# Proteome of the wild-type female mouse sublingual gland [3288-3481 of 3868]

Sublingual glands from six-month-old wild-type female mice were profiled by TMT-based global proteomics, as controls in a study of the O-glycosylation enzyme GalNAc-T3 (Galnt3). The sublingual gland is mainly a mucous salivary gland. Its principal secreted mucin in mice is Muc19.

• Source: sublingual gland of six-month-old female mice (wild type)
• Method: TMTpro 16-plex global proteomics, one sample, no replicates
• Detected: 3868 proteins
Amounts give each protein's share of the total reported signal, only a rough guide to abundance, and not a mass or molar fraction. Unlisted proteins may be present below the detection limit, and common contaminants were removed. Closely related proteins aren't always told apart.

| rank | gene | description | amount (ppm) |
| --- | --- | --- | --- |
| 3288 | Nubp2 | Cytosolic Fe-S cluster assembly factor NUBP2 | 12 |
| 3289 | Mrps5 | Small ribosomal subunit protein uS5m | 12 |
| 3290 | Isy1 | Pre-mRNA-splicing factor ISY1 homolog | 12 |
| 3291 | Slc17a5 | Sialin | 12 |
| 3292 | Rcn3 | Reticulocalbin-3 | 12 |
| 3293 | Rab24 | Ras-related protein Rab-24 | 12 |
| 3294 | Casd1 | N-acetylneuraminate (7)9-O-acetyltransferase | 12 |
| 3295 | Nop2 | 28S rRNA (cytosine-C(5))-methyltransferase | 12 |
| 3296 | Ubl4a | Ubiquitin-like protein 4A | 12 |
| 3297 | Dhx32 | Putative pre-mRNA-splicing factor ATP-dependent RNA helicase DHX32 | 12 |
| 3298 | Afg1l | AFG1-like ATPase | 12 |
| 3299 | Psmg1 | Proteasome assembly chaperone 1 | 12 |
| 3300 | Sidt1 | SID1 transmembrane family member 1 | 12 |
| 3301 | Rab33b | Ras-related protein Rab-33B | 12 |
| 3302 | Lrrfip2 | Leucine-rich repeat flightless-interacting protein 2 | 12 |
| 3303 | Mov10 | Putative helicase MOV-10 | 12 |
| 3304 | Fads2b | Fatty acid desaturase 2-like protein FADS2B | 12 |
| 3305 | Nup50 | Nuclear pore complex protein Nup50 | 12 |
| 3306 | Cdkn2c | Cyclin-dependent kinase 4 inhibitor C | 12 |
| 3307 | Arhgap5 | Rho GTPase-activating protein 5 | 12 |
| 3308 | Hopx | Homeodomain-only protein | 12 |
| 3309 | Braf | Serine/threonine-protein kinase B-raf | 12 |
| 3310 | Nif3l1 | NIF3-like protein 1 | 12 |
| 3311 | Ctnnal1 | Alpha-catulin | 12 |
| 3312 | Cdc123 | Translation initiation factor eIF2 assembly protein | 12 |
| 3313 | Ilkap | Integrin-linked kinase-associated serine/threonine phosphatase 2C | 12 |
| 3314 | Exoc8 | Exocyst complex component 8 | 12 |
| 3315 | Ubxn6 | UBX domain-containing protein 6 | 12 |
| 3316 | Mansc1 | MANSC domain-containing protein 1 | 12 |
| 3317 | Alkbh5 | RNA demethylase ALKBH5 | 12 |
| 3318 | Nmnat3 | Nicotinamide/nicotinic acid mononucleotide adenylyltransferase 3 | 12 |
| 3319 | Wfs1 | Wolframin | 12 |
| 3320 | Arhgap26 | Rho GTPase-activating protein 26 | 12 |
| 3321 | Ergic2 | Endoplasmic reticulum-Golgi intermediate compartment protein 2 | 12 |
| 3322 | Nifk | MKI67 FHA domain-interacting nucleolar phosphoprotein | 12 |
| 3323 | Ptk2b | Protein-tyrosine kinase 2-beta | 12 |
| 3324 | Mgat5 | Alpha-1,6-mannosylglycoprotein 6-beta-N-acetylglucosaminyltransferase A | 12 |
| 3325 | Snf8 | Vacuolar-sorting protein SNF8 | 12 |
| 3326 | Tppp | Tubulin polymerization-promoting protein | 12 |
| 3327 | Nup160 | Nuclear pore complex protein Nup160 | 12 |
| 3328 | Atg4b | Cysteine protease ATG4B | 12 |
| 3329 | Iba57 | Iron-sulfur cluster assembly factor IBA57, mitochondrial | 12 |
| 3330 | Eif2b4 | Translation initiation factor eIF2B subunit delta | 12 |
| 3331 | Eogt | EGF domain-specific O-linked N-acetylglucosamine transferase | 12 |
| 3332 | Kif2a | Kinesin-like protein KIF2A | 12 |
| 3333 | Rfesd | Rieske domain-containing protein | 12 |
| 3334 | Dennd11 | DENN domain-containing protein 11 | 12 |
| 3335 | Slc25a42 | Mitochondrial coenzyme A transporter SLC25A42 | 12 |
| 3336 | Exoc3 | Exocyst complex component 3 | 12 |
| 3337 | Slc27a4 | Long-chain fatty acid transport protein 4 | 12 |
| 3338 | Kif1b | Kinesin-like protein KIF1B | 12 |
| 3339 | Irf6 | Interferon regulatory factor 6 | 12 |
| 3340 | Cybc1 | Cytochrome b-245 chaperone 1 | 12 |
| 3341 | Mtch1 | Mitochondrial carrier homolog 1 | 12 |
| 3342 | Spryd4 | SPRY domain-containing protein 4 | 12 |
| 3343 | Mfn1 | Mitofusin-1 | 12 |
| 3344 | Nisch | Nischarin | 12 |
| 3345 | Ecsit | Evolutionarily conserved signaling intermediate in Toll pathway, mitochondrial | 12 |
| 3346 | P01649 | Ig kappa chain V-V regions | 12 |
| 3347 | Txndc9 | Thioredoxin domain-containing protein 9 | 12 |
| 3348 | Slc30a5 | Proton-coupled zinc antiporter SLC30A5 | 12 |
| 3349 | Slc17a9 | Voltage-gated purine nucleotide uniporter SLC17A9 | 12 |
| 3350 | Ash2l | Set1/Ash2 histone methyltransferase complex subunit ASH2 | 12 |
| 3351 | Dguok | Deoxyguanosine kinase, mitochondrial | 12 |
| 3352 | Pwp1 | Periodic tryptophan protein 1 homolog | 12 |
| 3353 | Mrps30 | Large ribosomal subunit protein mL65 | 12 |
| 3354 | Cirbp | Cold-inducible RNA-binding protein | 12 |
| 3355 | Ca13 | Carbonic anhydrase 13 | 12 |
| 3356 | Hook3 | Protein Hook homolog 3 | 12 |
| 3357 | Fkbp9 | Peptidyl-prolyl cis-trans isomerase FKBP9 | 12 |
| 3358 | Gtpbp4 | GTP-binding protein 4 | 11 |
| 3359 | Paf1 | RNA polymerase II-associated factor 1 homolog | 11 |
| 3360 | Oga | Protein O-GlcNAcase | 11 |
| 3361 | Wipf3 | WAS/WASL-interacting protein family member 3 | 11 |
| 3362 | Poglut1 | Protein O-glucosyltransferase 1 | 11 |
| 3363 | Herc4 | Probable E3 ubiquitin-protein ligase HERC4 | 11 |
| 3364 | Gca | Grancalcin | 11 |
| 3365 | Mff | Mitochondrial fission factor | 11 |
| 3366 | Supt6h | Transcription elongation factor SPT6 | 11 |
| 3367 | Usp8 | Ubiquitin carboxyl-terminal hydrolase 8 | 11 |
| 3368 | Plekho2 | Pleckstrin homology domain-containing family O member 2 | 11 |
| 3369 | Il1rap | Interleukin-1 receptor accessory protein | 11 |
| 3370 | Polr1c | DNA-directed RNA polymerases I and III subunit RPAC1 | 11 |
| 3371 | Eno2 | Gamma-enolase | 11 |
| 3372 | Usp24 | Ubiquitin carboxyl-terminal hydrolase 24 | 11 |
| 3373 | Washc4 | WASH complex subunit 4 | 11 |
| 3374 | Xpot | Exportin-T | 11 |
| 3375 | Mrpl19 | Large ribosomal subunit protein bL19m | 11 |
| 3376 | Atp6v1b1 | V-type proton ATPase subunit B, kidney isoform | 11 |
| 3377 | Tmem167a | Protein kish-A | 11 |
| 3378 | Erlin1 | Erlin-1 | 11 |
| 3379 | Atrx | Transcriptional regulator ATRX | 11 |
| 3380 | Ifi211 | Interferon-activable protein 211 | 11 |
| 3381 | Abcb8 | Mitochondrial potassium channel ATP-binding subunit | 11 |
| 3382 | Slc44a1 | Choline transporter-like protein 1 | 11 |
| 3383 | Acox1 | Peroxisomal acyl-coenzyme A oxidase 1 | 11 |
| 3384 | Mrpl4 | Large ribosomal subunit protein uL4m | 11 |
| 3385 | Dis3l2 | DIS3-like exonuclease 2 | 11 |
| 3386 | Fmnl3 | Formin-like protein 3 | 11 |
| 3387 | Praf2 | PRA1 family protein 2 | 11 |
| 3388 | Timmdc1 | Complex I assembly factor TIMMDC1, mitochondrial | 11 |
| 3389 | Vps13b | Intermembrane lipid transfer protein VPS13B | 11 |
| 3390 | Pqbp1 | Polyglutamine-binding protein 1 | 11 |
| 3391 | Mcm3 | DNA replication licensing factor MCM3 | 11 |
| 3392 | Ube2g2 | Ubiquitin-conjugating enzyme E2 G2 | 11 |
| 3393 | Clcn5 | H(+)/Cl(-) exchange transporter 5 | 11 |
| 3394 | Rfk | Riboflavin kinase | 11 |
| 3395 | Nat10 | RNA cytidine acetyltransferase | 11 |
| 3396 | Trim2 | Tripartite motif-containing protein 2 | 11 |
| 3397 | Prkab1 | 5'-AMP-activated protein kinase subunit beta-1 | 11 |
| 3398 | Commd7 | COMM domain-containing protein 7 | 11 |
| 3399 | Exosc8 | Exosome complex component RRP43 | 11 |
| 3400 | Mrpl13 | Large ribosomal subunit protein uL13m | 11 |
| 3401 | Hspa12a | Heat shock 70 kDa protein 12A | 11 |
| 3402 | Sptlc1 | Serine palmitoyltransferase 1 | 11 |
| 3403 | Crebbp | Histone lysine acetyltransferase CREBBP | 11 |
| 3404 | Hspbp1 | Hsp70-binding protein 1 | 11 |
| 3405 | Rnf121 | E3 ubiquitin ligase Rnf121 | 11 |
| 3406 | Lnpk | Endoplasmic reticulum junction formation protein lunapark | 11 |
| 3407 | Shpk | Sedoheptulokinase | 11 |
| 3408 | Yipf6 | Protein YIPF6 | 11 |
| 3409 | Tssc4 | U5 small nuclear ribonucleoprotein TSSC4 | 11 |
| 3410 | Polr2f | DNA-directed RNA polymerases I, II, and III subunit RPABC2 | 11 |
| 3411 | Aifm2 | Ferroptosis suppressor protein 1 | 11 |
| 3412 | Ank1 | Ankyrin-1 | 11 |
| 3413 | Agpat3 | 1-acyl-sn-glycerol-3-phosphate acyltransferase gamma | 11 |
| 3414 | Dip2b | Disco-interacting protein 2 homolog B | 11 |
| 3415 | Nbea | Neurobeachin | 11 |
| 3416 | Mib1 | E3 ubiquitin-protein ligase MIB1 | 11 |
| 3417 | Mrpl24 | Large ribosomal subunit protein uL24m | 11 |
| 3418 | Vps50 | Syndetin | 11 |
| 3419 | Q8C3W1 | Uncharacterized protein C1orf198 homolog | 11 |
| 3420 | Nin | Ninein | 11 |
| 3421 | Mapk12 | Mitogen-activated protein kinase 12 | 10 |
| 3422 | Grcc10 | Protein C10 | 10 |
| 3423 | Aars2 | Alanine--tRNA ligase, mitochondrial | 10 |
| 3424 | Cdc16 | Cell division cycle protein 16 homolog | 10 |
| 3425 | Phkg2 | Phosphorylase b kinase gamma catalytic chain, liver/testis isoform | 10 |
| 3426 | Dbr1 | Lariat debranching enzyme | 10 |
| 3427 | Rnf214 | RING finger protein 214 | 10 |
| 3428 | Pafah2 | Platelet-activating factor acetylhydrolase 2, cytoplasmic | 10 |
| 3429 | Brox | BRO1 domain-containing protein BROX | 10 |
| 3430 | Tsr1 | Pre-rRNA-processing protein TSR1 homolog | 10 |
| 3431 | Aftph | Aftiphilin | 10 |
| 3432 | Tmem126a | Transmembrane protein 126A | 10 |
| 3433 | Abca9 | ATP-binding cassette sub-family A member 9 | 10 |
| 3434 | Rnf213 | E3 ubiquitin-protein ligase RNF213 | 10 |
| 3435 | Septin1 | Septin-1 | 10 |
| 3436 | Pak1ip1 | p21-activated protein kinase-interacting protein 1 | 10 |
| 3437 | Cdk11b | Cyclin-dependent kinase 11B | 10 |
| 3438 | Clec10a | C-type lectin domain family 10 member A | 10 |
| 3439 | Idi1 | Isopentenyl-diphosphate Delta-isomerase 1 | 10 |
| 3440 | Tnpo3 | Transportin-3 | 10 |
| 3441 | Map2k3 | Dual specificity mitogen-activated protein kinase kinase 3 | 10 |
| 3442 | Polr2h | DNA-directed RNA polymerases I, II, and III subunit RPABC3 | 10 |
| 3443 | Mms19 | MMS19 nucleotide excision repair protein homolog | 10 |
| 3444 | Irgq | Immunity-related GTPase family Q protein | 9.9 |
| 3445 | L3hypdh | Trans-L-3-hydroxyproline dehydratase | 9.9 |
| 3446 | Clcc1 | Chloride channel CLIC-like protein 1 | 9.9 |
| 3447 | Znrf2 | E3 ubiquitin-protein ligase ZNRF2 | 9.9 |
| 3448 | Entpd5 | Ectonucleoside triphosphate diphosphohydrolase 5 | 9.9 |
| 3449 | Gtf2f2 | General transcription factor IIF subunit 2 | 9.9 |
| 3450 | Clasp2 | CLIP-associating protein 2 | 9.9 |
| 3451 | Fbln1 | Fibulin-1 | 9.9 |
| 3452 | Pisd | Phosphatidylserine decarboxylase proenzyme, mitochondrial | 9.9 |
| 3453 | Rab9a | Ras-related protein Rab-9A | 9.9 |
| 3454 | Babam2 | BRISC and BRCA1-A complex member 2 | 9.8 |
| 3455 | Gtf3c2 | General transcription factor 3C polypeptide 2 | 9.8 |
| 3456 | Eny2 | Transcription and mRNA export factor ENY2 | 9.8 |
| 3457 | Dhdh | Trans-1,2-dihydrobenzene-1,2-diol dehydrogenase | 9.8 |
| 3458 | Serf2 | Small EDRK-rich factor 2 | 9.8 |
| 3459 | Fah | Fumarylacetoacetase | 9.8 |
| 3460 | Cherp | Calcium homeostasis endoplasmic reticulum protein | 9.8 |
| 3461 | Mrpl10 | Large ribosomal subunit protein uL10m | 9.8 |
| 3462 | Alg9 | Alpha-1,2-mannosyltransferase ALG9 | 9.7 |
| 3463 | Cyb5r1 | NADH-cytochrome b5 reductase 1 | 9.7 |
| 3464 | Ubr3 | E3 ubiquitin-protein ligase UBR3 | 9.7 |
| 3465 | Ciao1 | Probable cytosolic iron-sulfur protein assembly protein CIAO1 | 9.6 |
| 3466 | Man1b1 | Endoplasmic reticulum mannosyl-oligosaccharide 1,2-alpha-mannosidase | 9.6 |
| 3467 | Mrps33 | Small ribosomal subunit protein mS33 | 9.6 |
| 3468 | Pdzd11 | PDZ domain-containing protein 11 | 9.5 |
| 3469 | Fbxo6 | F-box only protein 6 | 9.5 |
| 3470 | Otud4 | OTU domain-containing protein 4 | 9.5 |
| 3471 | Csnk1g2 | Casein kinase I isoform gamma-2 | 9.5 |
| 3472 | Seh1l | Nucleoporin SEH1 | 9.5 |
| 3473 | Gpaa1 | GPI-anchor transamidase component GPAA1 | 9.5 |
| 3474 | Papln | Papilin | 9.4 |
| 3475 | Phyh | Phytanoyl-CoA dioxygenase, peroxisomal | 9.4 |
| 3476 | Rundc1 | RUN domain-containing protein 1 | 9.4 |
| 3477 | Septin4 | Septin-4 | 9.4 |
| 3478 | Mbl2 | Mannose-binding protein C | 9.4 |
| 3479 | Gapvd1 | GTPase-activating protein and VPS9 domain-containing protein 1 | 9.4 |
| 3480 | Sytl3 | Synaptotagmin-like protein 3 | 9.4 |
| 3481 | Opa3 | Optic atrophy 3 protein homolog | 9.4 |